Title: Rhodotorula toruloides RHTO_01199 (Zinc finger, CCHC-type protein) [M7XDT6]

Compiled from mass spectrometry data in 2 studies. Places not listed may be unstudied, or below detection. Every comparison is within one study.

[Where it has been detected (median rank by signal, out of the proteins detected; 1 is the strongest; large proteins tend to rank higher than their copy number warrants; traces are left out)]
* cultured cells  rank 910 of 3000 (2 studies, 880 to 940)

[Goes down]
* Rhodotorula toruloides cells grown on xylose in batch bioreactors; 120 h stationary phase vs 48 h exponential phase: 1.7× (n=3)
* Rhodotorula toruloides cells grown on xylose in batch bioreactors; 168 h late stationary phase vs 48 h exponential phase: 1.6× (n=3)